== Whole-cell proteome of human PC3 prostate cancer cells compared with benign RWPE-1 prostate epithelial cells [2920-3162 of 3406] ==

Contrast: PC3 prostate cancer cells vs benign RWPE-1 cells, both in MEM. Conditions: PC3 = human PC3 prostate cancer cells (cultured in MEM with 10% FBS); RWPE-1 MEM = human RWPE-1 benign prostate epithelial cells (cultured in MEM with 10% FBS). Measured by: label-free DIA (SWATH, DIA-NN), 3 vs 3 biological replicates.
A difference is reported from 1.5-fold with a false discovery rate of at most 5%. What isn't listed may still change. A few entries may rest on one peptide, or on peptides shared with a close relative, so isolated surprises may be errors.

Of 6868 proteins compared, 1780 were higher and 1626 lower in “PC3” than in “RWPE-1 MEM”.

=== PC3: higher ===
ABHD10, Palmitoyl-protein thioesterase ABHD10, mitochondrial [Q9NUJ1] — 1.7x, 3/3 agree, q=6e-05
GALNT1, Polypeptide N-acetylgalactosaminyltransferase 1 [Q10472] — 1.7x, 3/3 agree, q=0.0008
RIPK1, Receptor-interacting serine/threonine-protein kinase 1 [Q13546] — 1.7x, 3/3 agree, q=3e-05
AGA, N(4)-(beta-N-acetylglucosaminyl)-L-asparaginase [P20933] — 1.7x, 3/3 agree, q=0.0006
GCFC2, Intron Large complex component GCFC2 [P16383] — 1.7x, 3/3 agree, q=0.0001
BET1L, BET1-like protein [Q9NYM9] — 1.7x, 3/3 agree, q=0.0002
VMP1, Vacuole membrane protein 1 [Q96GC9] — 1.7x, 3/3 agree, q=6e-06
KLHDC2, Kelch domain-containing protein 2 [Q9Y2U9] — 1.7x, 3/3 agree, q=0.006
AP3S2, AP-3 complex subunit sigma-2 [P59780] — 1.7x, 3/3 agree, q=0.0007
SMAD4, Mothers against decapentaplegic homolog 4 [Q13485] — 1.7x, 3/3 agree, q=3e-05
GGA1, ADP-ribosylation factor-binding protein GGA1 [Q9UJY5] — 1.7x, 3/3 agree, q=3e-05
CRYBG3, Very large A-kinase anchor protein [Q68DQ2] — 1.7x, 3/3 agree, q=0.0003
AMPD2, AMP deaminase 2 [Q01433] — 1.7x, 3/3 agree, q=2e-05
APPL1, DCC-interacting protein 13-alpha [Q9UKG1] — 1.7x, 3/3 agree, q=1e-05
ANKRD28, Serine/threonine-protein phosphatase 6 regulatory ankyrin repeat subunit A [O15084] — 1.7x, 3/3 agree, q=2e-05
CCDC92, Coiled-coil domain-containing protein 92 [Q53HC0] — 1.7x, 3/3 agree, q=0.0008
CHPF2, Chondroitin sulfate glucuronyltransferase [Q9P2E5] — 1.7x, 3/3 agree, q=0.0003
AMDHD2, N-acetylglucosamine-6-phosphate deacetylase [Q9Y303] — 1.7x, 3/3 agree, q=4e-05
DDHD2, Triacylglycerol hydrolase DDHD2 [O94830] — 1.7x, 3/3 agree, q=0.003
EIF5, Eukaryotic translation initiation factor 5 [P55010] — 1.7x, 3/3 agree, q=0.0001
KIF4A, Chromosome-associated kinesin KIF4A [O95239] — 1.7x, 3/3 agree, q=0.0007
SPR, Sepiapterin reductase [P35270] — 1.7x, 3/3 agree, q=3e-05
ENTPD5, Nucleoside diphosphate phosphatase ENTPD5 [O75356] — 1.7x, 3/3 agree, q=0.02
FH, Fumarate hydratase, mitochondrial [P07954] — 1.7x, 3/3 agree, q=8e-06
MAPRE3, Microtubule-associated protein RP/EB family member 3 [Q9UPY8] — 1.7x, 3/3 agree, q=0.0001
WDR1, WD repeat-containing protein 1 [O75083] — 1.7x, 3/3 agree, q=3e-06
PIAS2, E3 SUMO-protein ligase PIAS2 [O75928] — 1.7x, 3/3 agree, q=0.004
PYCR2, Pyrroline-5-carboxylate reductase 2 [Q96C36] — 1.7x, 3/3 agree, q=4e-06
ATM, Serine-protein kinase ATM [Q13315] — 1.7x, 3/3 agree, q=0.0004
PEX26, Peroxisome assembly protein 26 [Q7Z412] — 1.7x, 3/3 agree, q=0.02
PLPP6, Polyisoprenoid diphosphate/phosphate phosphohydrolase PLPP6 [Q8IY26] — 1.7x, 3/3 agree, q=0.02
TAMM41, Phosphatidate cytidylyltransferase, mitochondrial [Q96BW9] — 1.7x, 3/3 agree, q=0.001
ELP6, Elongator complex protein 6 [Q0PNE2] — 1.7x, 3/3 agree, q=0.008
ACOT13, Acyl-coenzyme A thioesterase 13 [Q9NPJ3] — 1.7x, 3/3 agree, q=0.0001
SLC15A4, Solute carrier family 15 member 4 [Q8N697] — 1.7x, 3/3 agree, q=0.02
IKBKB, Inhibitor of nuclear factor kappa-B kinase subunit beta [O14920] — 1.7x, 3/3 agree, q=0.003
KLC1, Kinesin light chain 1 [Q07866] — 1.7x, 3/3 agree, q=6e-05
NOM1, Nucleolar MIF4G domain-containing protein 1 [Q5C9Z4] — 1.7x, 3/3 agree, q=0.0009
POM121, Nuclear envelope pore membrane protein POM 121 [Q96HA1] — 1.7x, 3/3 agree, q=0.003
EXOG, Nuclease EXOG, mitochondrial [Q9Y2C4] — 1.7x, 3/3 agree, q=0.002
WARS1, Tryptophan--tRNA ligase, cytoplasmic [P23381] — 1.7x, 3/3 agree, q=6e-05
GOLIM4, Golgi integral membrane protein 4 [O00461] — 1.7x, 3/3 agree, q=0.0001
SPDL1, Protein Spindly [Q96EA4] — 1.7x, 3/3 agree, q=0.03
TBC1D22A, TBC1 domain family member 22A [Q8WUA7] — 1.7x, 3/3 agree, q=0.003
SPG11, Spatacsin [Q96JI7] — 1.7x, 3/3 agree, q=0.002
SECTM1, Secreted and transmembrane protein 1 [Q8WVN6] — 1.7x, 3/3 agree, q=0.001
BLOC1S5, Biogenesis of lysosome-related organelles complex 1 subunit 5 [Q8TDH9] — 1.7x, 3/3 agree, q=0.008
ANKRD17, Ankyrin repeat domain-containing protein 17 [O75179] — 1.7x, 3/3 agree, q=6e-05
PPP3CC, Serine/threonine-protein phosphatase 2B catalytic subunit gamma isoform [P48454] — 1.7x, 3/3 agree, q=0.001
RILP, Rab-interacting lysosomal protein [Q96NA2] — 1.7x, 2/2 agree, q=0.02
RUFY2, RUN and FYVE domain-containing protein 2 [Q8WXA3] — 1.7x, 3/3 agree, q=9e-05
ATRX, Transcriptional regulator ATRX [P46100] — 1.7x, 3/3 agree, q=0.0001
RCC1L, RCC1-like G exchanging factor-like protein [Q96I51] — 1.7x, 3/3 agree, q=5e-05
TMEM62, Transmembrane protein 62 [Q0P6H9] — 1.7x, 3/3 agree, q=0.009
TTC17, Tetratricopeptide repeat protein 17 [Q96AE7] — 1.7x, 3/3 agree, q=0.0003
TRAPPC5, Trafficking protein particle complex subunit 5 [Q8IUR0] — 1.7x, 3/3 agree, q=1e-05
GLTP, Glycolipid transfer protein [Q9NZD2] — 1.7x, 3/3 agree, q=3e-05
CCS, Copper chaperone for superoxide dismutase [O14618] — 1.7x, 3/3 agree, q=3e-05
AP2M1, AP-2 complex subunit mu [Q96CW1] — 1.7x, 3/3 agree, q=1e-05
PANX1, Pannexin-1 [Q96RD7] — 1.7x, 3/3 agree, q=0.002
NF1, Neurofibromin [P21359] — 1.7x, 3/3 agree, q=0.001
LONP1, Lon protease homolog, mitochondrial [P36776] — 1.7x, 3/3 agree, q=6e-06
PLS3, Plastin-3 [P13797] — 1.7x, 3/3 agree, q=1e-05
TLN2, Talin-2 [Q9Y4G6] — 1.7x, 3/3 agree, q=0.0001
CPOX, Oxygen-dependent coproporphyrinogen-III oxidase, mitochondrial [P36551] — 1.7x, 3/3 agree, q=8e-06
PGRMC1, Membrane-associated progesterone receptor component 1 [O00264] — 1.7x, 3/3 agree, q=2e-05
TRAPPC4, Trafficking protein particle complex subunit 4 [Q9Y296] — 1.7x, 3/3 agree, q=1e-05
CDC42EP4, Cdc42 effector protein 4 [Q9H3Q1] — 1.7x, 3/3 agree, q=0.0006
CMTM6, CKLF-like MARVEL transmembrane domain-containing protein 6 [Q9NX76] — 1.6x, 3/3 agree, q=0.007
LARP4, La-related protein 4 [Q71RC2] — 1.6x, 3/3 agree, q=3e-05
RPS6KB2, Ribosomal protein S6 kinase beta-2 [Q9UBS0] — 1.6x, 3/3 agree, q=5e-05
ANXA11, Annexin A11 [P50995] — 1.6x, 3/3 agree, q=0.0002
CKS1B, Cyclin-dependent kinases regulatory subunit 1 [P61024] — 1.6x, 3/3 agree, q=0.0005
EIPR1, EARP and GARP complex-interacting protein 1 [Q53HC9] — 1.6x, 3/3 agree, q=0.0001
KCTD21, BTB/POZ domain-containing protein KCTD21 [Q4G0X4] — 1.6x, 2/2 agree, q=0.004
PFKFB2, 6-phosphofructo-2-kinase/fructose-2,6-bisphosphatase 2 [O60825] — 1.6x, 3/3 agree, q=2e-05
FAM120B, Constitutive coactivator of peroxisome proliferator-activated receptor gamma [Q96EK7] — 1.6x, 3/3 agree, q=0.0003
CZIB, CXXC motif containing zinc binding protein [Q9NWV4] — 1.6x, 3/3 agree, q=0.0001
ATP6AP2, Renin receptor [O75787] — 1.6x, 3/3 agree, q=2e-05
KPNA4, Importin subunit alpha-3 [O00629] — 1.6x, 3/3 agree, q=0.0005
TTC19, Tetratricopeptide repeat protein 19, mitochondrial [Q6DKK2] — 1.6x, 3/3 agree, q=0.0002
SEC13, Protein SEC13 homolog [P55735] — 1.6x, 3/3 agree, q=1e-05
WDR91, WD repeat-containing protein 91 [A4D1P6] — 1.6x, 3/3 agree, q=0.0007
COPG2, Coatomer subunit gamma-2 [Q9UBF2] — 1.6x, 3/3 agree, q=0.0002
EXOC7, Exocyst complex component 7 [Q9UPT5] — 1.6x, 3/3 agree, q=9e-06
DFFB, DNA fragmentation factor subunit beta [O76075] — 1.6x, 3/3 agree, q=0.003
CNP, 2',3'-cyclic-nucleotide 3'-phosphodiesterase [P09543] — 1.6x, 3/3 agree, q=2e-05
ATG2B, Autophagy-related protein 2 homolog B [Q96BY7] — 1.6x, 3/3 agree, q=0.002
IFT81, Intraflagellar transport protein 81 homolog [Q8WYA0] — 1.6x, 3/3 agree, q=0.004
CAPNS1, Calpain small subunit 1 [P04632] — 1.6x, 3/3 agree, q=7e-05
TARBP1, tRNA (guanosine(18)-2'-O)-methyltransferase TARBP1 [Q13395] — 1.6x, 3/3 agree, q=0.006
CAMK2D, Calcium/calmodulin-dependent protein kinase type II subunit delta [Q13557] — 1.6x, 3/3 agree, q=0.0003
CHEK1, Serine/threonine-protein kinase Chk1 [O14757] — 1.6x, 3/3 agree, q=0.003
HOOK3, Protein Hook homolog 3 [Q86VS8] — 1.6x, 3/3 agree, q=0.0004
LGALS3BP, Galectin-3-binding protein [Q08380] — 1.6x, 3/3 agree, q=2e-05
ZW10, Centromere/kinetochore protein zw10 homolog [O43264] — 1.6x, 3/3 agree, q=4e-05
NAA30, N-alpha-acetyltransferase 30 [Q147X3] — 1.6x, 3/3 agree, q=6e-05
AHCYL1, S-adenosylhomocysteine hydrolase-like protein 1 [O43865] — 1.6x, 3/3 agree, q=2e-05
PPP1R21, Protein phosphatase 1 regulatory subunit 21 [Q6ZMI0] — 1.6x, 3/3 agree, q=9e-05
AP2B1, AP-2 complex subunit beta [P63010] — 1.6x, 3/3 agree, q=5e-06
ATP6V1E1, V-type proton ATPase subunit E 1 [P36543] — 1.6x, 3/3 agree, q=2e-05
DCAF8, DDB1- and CUL4-associated factor 8 [Q5TAQ9] — 1.6x, 3/3 agree, q=0.0001
C4A/C4B, Complement C4-A [P0C0L4] — 1.6x, 3/3 agree, q=0.001
STT3B, Dolichyl-diphosphooligosaccharide--protein glycosyltransferase subunit STT3B [Q8TCJ2] — 1.6x, 3/3 agree, q=1e-05
ARF1, ADP-ribosylation factor 1 [P84077] — 1.6x, 3/3 agree, q=3e-05
MAP3K6, Mitogen-activated protein kinase kinase kinase 6 [O95382] — 1.6x, 3/3 agree, q=0.03
PACS2, Phosphofurin acidic cluster sorting protein 2 [Q86VP3] — 1.6x, 3/3 agree, q=0.004
USP25, Ubiquitin carboxyl-terminal hydrolase 25 [Q9UHP3] — 1.6x, 3/3 agree, q=0.0003
MALT1, Mucosa-associated lymphoid tissue lymphoma translocation protein 1 [Q9UDY8] — 1.6x, 3/3 agree, q=0.002
PLCH1, 1-phosphatidylinositol 4,5-bisphosphate phosphodiesterase eta-1 [Q4KWH8] — 1.6x, 3/3 agree, q=0.008
ACAP2, Arf-GAP with coiled-coil, ANK repeat and PH domain-containing protein 2 [Q15057] — 1.6x, 3/3 agree, q=2e-05
STK25, Serine/threonine-protein kinase 25 [O00506] — 1.6x, 3/3 agree, q=0.0007
MOB3A, MOB kinase activator 3A [Q96BX8] — 1.6x, 3/3 agree, q=0.0007
B2M, Beta-2-microglobulin [P61769] — 1.6x, 3/3 agree, q=0.001
ERLIN2, Erlin-2 [O94905] — 1.6x, 3/3 agree, q=0.0009
ELOVL5, Very long chain fatty acid elongase 5 [Q9NYP7] — 1.6x, 3/3 agree, q=0.03
KIF18B, Kinesin-like protein KIF18B [Q86Y91] — 1.6x, 3/3 agree, q=0.0009
FAM136A, Protein FAM136A [Q96C01] — 1.6x, 3/3 agree, q=2e-05
SMG9, Nonsense-mediated mRNA decay factor SMG9 [Q9H0W8] — 1.6x, 3/3 agree, q=6e-05
TTC27, Tetratricopeptide repeat protein 27 [Q6P3X3] — 1.6x, 3/3 agree, q=0.0001
CASP8, Caspase-8 [Q14790] — 1.6x, 3/3 agree, q=5e-05
GPHN, Gephyrin [Q9NQX3] — 1.6x, 3/3 agree, q=6e-05

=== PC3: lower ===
PPIC, Peptidyl-prolyl cis-trans isomerase C [P45877] — 1.6x, 3/3 agree, q=0.002
SUB1, Activated RNA polymerase II transcriptional coactivator p15 [P53999] — 1.6x, 3/3 agree, q=5e-05
METTL14, N(6)-adenosine-methyltransferase non-catalytic subunit METTL14 [Q9HCE5] — 1.6x, 3/3 agree, q=0.01
CHLSN, Protein cholesin [Q9BRJ6] — 1.6x, 3/3 agree, q=0.001
GNA11, Guanine nucleotide-binding protein subunit alpha-11 [P29992] — 1.6x, 3/3 agree, q=1e-05
ERC1, ELKS/Rab6-interacting/CAST family member 1 [Q8IUD2] — 1.6x, 3/3 agree, q=9e-05
SAP30L, Histone deacetylase complex subunit SAP30L [Q9HAJ7] — 1.6x, 3/3 agree, q=0.03
SUPT5H, Transcription elongation factor SPT5 [O00267] — 1.6x, 3/3 agree, q=6e-05
PACSIN3, Protein kinase C and casein kinase substrate in neurons protein 3 [Q9UKS6] — 1.6x, 3/3 agree, q=0.0004
FDPS, Farnesyl pyrophosphate synthase [P14324] — 1.6x, 3/3 agree, q=3e-05
CHMP4B, Charged multivesicular body protein 4b [Q9H444] — 1.6x, 3/3 agree, q=0.0002
LIMA1, LIM domain and actin-binding protein 1 [Q9UHB6] — 1.6x, 3/3 agree, q=4e-05
TMEM33, Transmembrane protein 33 [P57088] — 1.6x, 3/3 agree, q=2e-05
AP4M1, AP-4 complex subunit mu-1 [O00189] — 1.6x, 3/3 agree, q=0.004
RNF40, E3 ubiquitin-protein ligase BRE1B [O75150] — 1.6x, 3/3 agree, q=0.002
LSM8, U6 snRNA-associated Sm-like protein LSm8 [O95777] — 1.6x, 3/3 agree, q=7e-05
CCDC137, Coiled-coil domain-containing protein 137 [Q6PK04] — 1.6x, 3/3 agree, q=0.003
ORMDL2, ORM1-like protein 2 [Q53FV1] — 1.6x, 3/3 agree, q=0.001
SBNO1, Protein strawberry notch homolog 1 [A3KN83] — 1.6x, 3/3 agree, q=4e-05
DHX29, ATP-dependent RNA helicase DHX29 [Q7Z478] — 1.6x, 3/3 agree, q=0.0002
YWHAB, 14-3-3 protein beta/alpha [P31946] — 1.6x, 3/3 agree, q=1e-05
MFSD6, Major facilitator superfamily domain-containing protein 6 [Q6ZSS7] — 1.6x, 3/3 agree, q=0.01
STAMBP, STAM-binding protein [O95630] — 1.6x, 3/3 agree, q=4e-05
KIF13A, Kinesin-like protein KIF13A [Q9H1H9] — 1.6x, 3/3 agree, q=0.01
ETFRF1, Electron transfer flavoprotein regulatory factor 1 [Q6IPR1] — 1.6x, 3/3 agree, q=0.0003
DOCK1, Dedicator of cytokinesis protein 1 [Q14185] — 1.6x, 3/3 agree, q=0.0009
RAB11FIP1, Rab11 family-interacting protein 1 [Q6WKZ4] — 1.6x, 3/3 agree, q=0.001
ABRAXAS2, BRISC complex subunit Abraxas 2 [Q15018] — 1.6x, 3/3 agree, q=0.0001
GTF3C2, General transcription factor 3C polypeptide 2 [Q8WUA4] — 1.6x, 3/3 agree, q=0.0008
TUBB6, Tubulin beta-6 chain [Q9BUF5] — 1.6x, 3/3 agree, q=2e-05
MAN1A1, Mannosyl-oligosaccharide 1,2-alpha-mannosidase IA [P33908] — 1.6x, 3/3 agree, q=0.002
SFPQ, Splicing factor, proline- and glutamine-rich [P23246] — 1.6x, 3/3 agree, q=2e-05
OPA3, Optic atrophy 3 protein [Q9H6K4] — 1.6x, 3/3 agree, q=2e-05
ABT1, Activator of basal transcription 1 [Q9ULW3] — 1.6x, 3/3 agree, q=0.001
RPRD2, Regulation of nuclear pre-mRNA domain-containing protein 2 [Q5VT52] — 1.6x, 3/3 agree, q=0.0009
PPIH, Peptidyl-prolyl cis-trans isomerase H [O43447] — 1.6x, 3/3 agree, q=0.0002
IARS1, Isoleucine--tRNA ligase, cytoplasmic [P41252] — 1.5x, 3/3 agree, q=0.003
TDRD7, Tudor domain-containing protein 7 [Q8NHU6] — 1.5x, 3/3 agree, q=0.003
UTP3, Something about silencing protein 10 [Q9NQZ2] — 1.5x, 3/3 agree, q=7e-05
PARP1, Poly [ADP-ribose] polymerase 1 [P09874] — 1.5x, 3/3 agree, q=2e-05
GPALPP1, GPALPP motifs-containing protein 1 [Q8IXQ4] — 1.5x, 3/3 agree, q=0.003
UQCC2, Ubiquinol-cytochrome c reductase complex assembly factor 2 [Q9BRT2] — 1.5x, 3/3 agree, q=0.0003
EPRS1, Bifunctional glutamate/proline--tRNA ligase [P07814] — 1.5x, 3/3 agree, q=0.0007
AATF, Protein AATF [Q9NY61] — 1.5x, 3/3 agree, q=9e-05
COX5A, Cytochrome c oxidase subunit 5A, mitochondrial [P20674] — 1.5x, 3/3 agree, q=0.001
PKP2, Plakophilin-2 [Q99959] — 1.5x, 3/3 agree, q=0.0005
PHLDB2, Pleckstrin homology-like domain family B member 2 [Q86SQ0] — 1.5x, 3/3 agree, q=0.0002
HSDL2, Hydroxysteroid dehydrogenase-like protein 2 [Q6YN16] — 1.5x, 3/3 agree, q=5e-05
FEN1, Flap endonuclease 1 [P39748] — 1.5x, 3/3 agree, q=1e-05
CD58, Lymphocyte function-associated antigen 3 [P19256] — 1.5x, 3/3 agree, q=0.002
DMAC2L, ATP synthase subunit s, mitochondrial [Q99766] — 1.5x, 3/3 agree, q=0.01
UQCRQ, Cytochrome b-c1 complex subunit 8 [O14949] — 1.5x, 3/3 agree, q=9e-05
MAP3K20, Mitogen-activated protein kinase kinase kinase 20 [Q9NYL2] — 1.5x, 3/3 agree, q=0.001
TERF2IP, Telomeric repeat-binding factor 2-interacting protein 1 [Q9NYB0] — 1.5x, 3/3 agree, q=0.0002
THEM4, Acyl-coenzyme A thioesterase THEM4 [Q5T1C6] — 1.5x, 3/3 agree, q=0.003
FKBP4, Peptidyl-prolyl cis-trans isomerase FKBP4 [Q02790] — 1.5x, 3/3 agree, q=5e-05
CLUH, Clustered mitochondria protein homolog [O75153] — 1.5x, 3/3 agree, q=3e-05
LSM4, U6 snRNA-associated Sm-like protein LSm4 [Q9Y4Z0] — 1.5x, 3/3 agree, q=0.0001
MRGBP, MRG/MORF4L-binding protein [Q9NV56] — 1.5x, 3/3 agree, q=0.0009
ELAC2, Zinc phosphodiesterase ELAC protein 2 [Q9BQ52] — 1.5x, 3/3 agree, q=2e-05
LLGL2, LLGL scribble cell polarity complex component 2 [Q6P1M3] — 1.5x, 3/3 agree, q=0.0001
KIN, DNA/RNA-binding protein KIN17 [O60870] — 1.5x, 3/3 agree, q=0.0007
DDX49, Probable ATP-dependent RNA helicase DDX49 [Q9Y6V7] — 1.5x, 3/3 agree, q=0.0002
HEBP2, Heme-binding protein 2 [Q9Y5Z4] — 1.5x, 3/3 agree, q=0.0003
YTHDC2, 3'-5' RNA helicase YTHDC2 [Q9H6S0] — 1.5x, 3/3 agree, q=0.0002
SQSTM1, Sequestosome-1 [Q13501] — 1.5x, 3/3 agree, q=0.0003
DSG2, Desmoglein-2 [Q14126] — 1.5x, 3/3 agree, q=6e-05
RRP36, Ribosomal RNA processing protein 36 homolog [Q96EU6] — 1.5x, 3/3 agree, q=0.0002
LRRC41, Leucine-rich repeat-containing protein 41 [Q15345] — 1.5x, 2/2 agree, q=0.04
TMEM192, Transmembrane protein 192 [Q8IY95] — 1.5x, 3/3 agree, q=0.0001
FBXL18, F-box/LRR-repeat protein 18 [Q96ME1] — 1.5x, 3/3 agree, q=8e-05
PPIE, Peptidyl-prolyl cis-trans isomerase E [Q9UNP9] — 1.5x, 3/3 agree, q=7e-05
LGALS8, Galectin-8 [O00214] — 1.5x, 3/3 agree, q=0.001
SNRPB2, U2 small nuclear ribonucleoprotein B'' [P08579] — 1.5x, 3/3 agree, q=3e-05
BNIP1, Vesicle transport protein SEC20 [Q12981] — 1.5x, 3/3 agree, q=0.0003
NTMT1, N-terminal Xaa-Pro-Lys N-methyltransferase 1 [Q9BV86] — 1.5x, 3/3 agree, q=0.0004
SLC25A3, Solute carrier family 25 member 3 [Q00325] — 1.5x, 3/3 agree, q=2e-05
RBM12B, RNA-binding protein 12B [Q8IXT5] — 1.5x, 3/3 agree, q=0.001
HNRNPF, Heterogeneous nuclear ribonucleoprotein F [P52597] — 1.5x, 3/3 agree, q=6e-05
EDC4, Enhancer of mRNA-decapping protein 4 [Q6P2E9] — 1.5x, 3/3 agree, q=7e-05
NLE1, Notchless protein homolog 1 [Q9NVX2] — 1.5x, 3/3 agree, q=0.0005
LDB1, LIM domain-binding protein 1 [Q86U70] — 1.5x, 3/3 agree, q=0.005
NDFIP1, NEDD4 family-interacting protein 1 [Q9BT67] — 1.5x, 3/3 agree, q=0.003
PDCD11, Protein RRP5 homolog [Q14690] — 1.5x, 3/3 agree, q=0.0008
UPF3B, Regulator of nonsense transcripts 3B [Q9BZI7] — 1.5x, 3/3 agree, q=0.001
SPNS1, Protein spinster homolog 1 [Q9H2V7] — 1.5x, 3/3 agree, q=0.001
PGGT1B, Geranylgeranyl transferase type-1 subunit beta [P53609] — 1.5x, 3/3 agree, q=0.0005
MTPAP, Poly(A) RNA polymerase, mitochondrial [Q9NVV4] — 1.5x, 3/3 agree, q=0.0001
COMMD4, COMM domain-containing protein 4 [Q9H0A8] — 1.5x, 3/3 agree, q=0.0003
FASTKD1, FAST kinase domain-containing protein 1, mitochondrial [Q53R41] — 1.5x, 3/3 agree, q=0.01
SRCAP, Helicase SRCAP [Q6ZRS2] — 1.5x, 3/3 agree, q=0.0009
COX7B, Cytochrome c oxidase subunit 7B, mitochondrial [P24311] — 1.5x, 2/2 agree, q=0.02
PKP3, Plakophilin-3 [Q9Y446] — 1.5x, 3/3 agree, q=0.0003
VRK2, Serine/threonine-protein kinase VRK2 [Q86Y07] — 1.5x, 3/3 agree, q=0.003
CWC15, Spliceosome-associated protein CWC15 homolog [Q9P013] — 1.5x, 3/3 agree, q=3e-05
WDR33, pre-mRNA 3' end processing protein WDR33 [Q9C0J8] — 1.5x, 3/3 agree, q=0.0002
BRD7, Bromodomain-containing protein 7 [Q9NPI1] — 1.5x, 2/2 agree, q=0.006
SNRPD2, Small nuclear ribonucleoprotein Sm D2 [P62316] — 1.5x, 3/3 agree, q=2e-05
GTF3C5, General transcription factor 3C polypeptide 5 [Q9Y5Q8] — 1.5x, 3/3 agree, q=0.0001
MTIF3, Translation initiation factor IF-3, mitochondrial [Q9H2K0] — 1.5x, 3/3 agree, q=0.004
NHP2, H/ACA ribonucleoprotein complex subunit 2 [Q9NX24] — 1.5x, 3/3 agree, q=0.0003
SMARCA2, SWI/SNF-related matrix-associated actin-dependent regulator of chromatin subfamily A member 2 [P51531] — 1.5x, 3/3 agree, q=0.04
UBAP2, Ubiquitin-associated protein 2 [Q5T6F2] — 1.5x, 3/3 agree, q=0.001
MSH2, DNA mismatch repair protein Msh2 [P43246] — 1.5x, 3/3 agree, q=2e-05
EHHADH, Peroxisomal bifunctional enzyme [Q08426] — 1.5x, 3/3 agree, q=0.001
PRMT5, Protein arginine N-methyltransferase 5 [O14744] — 1.5x, 3/3 agree, q=1e-05
MRPS22, Small ribosomal subunit protein mS22 [P82650] — 1.5x, 3/3 agree, q=2e-05
RPIA, Ribose-5-phosphate isomerase [P49247] — 1.5x, 3/3 agree, q=0.0009
SPTBN2, Spectrin beta chain, non-erythrocytic 2 [O15020] — 1.5x, 3/3 agree, q=0.0006
GYG1, Glycogenin-1 [P46976] — 1.5x, 3/3 agree, q=5e-05
PCIF1, mRNA (2'-O-methyladenosine-N(6)-)-methyltransferase [Q9H4Z3] — 1.5x, 3/3 agree, q=0.0001
IWS1, Protein IWS1 homolog [Q96ST2] — 1.5x, 3/3 agree, q=8e-05
CACYBP, Calcyclin-binding protein [Q9HB71] — 1.5x, 3/3 agree, q=3e-05
NSL1, Kinetochore-associated protein NSL1 homolog [Q96IY1] — 1.5x, 3/3 agree, q=0.002
C1QL4, Complement C1q-like protein 4 [Q86Z23] — 1.5x, 3/3 agree, q=0.03
MRPL43, Large ribosomal subunit protein mL43 [Q8N983] — 1.5x, 3/3 agree, q=3e-05
PIP5K1A, Phosphatidylinositol 4-phosphate 5-kinase type-1 alpha [Q99755] — 1.5x, 3/3 agree, q=0.0003
MRPS34, Small ribosomal subunit protein mS34 [P82930] — 1.5x, 3/3 agree, q=2e-05
TCERG1, Transcription elongation regulator 1 [O14776] — 1.5x, 3/3 agree, q=3e-05
ALDH1B1, Aldehyde dehydrogenase X, mitochondrial [P30837] — 1.5x, 3/3 agree, q=9e-05
ZC3H13, Zinc finger CCCH domain-containing protein 13 [Q5T200] — 1.5x, 3/3 agree, q=0.004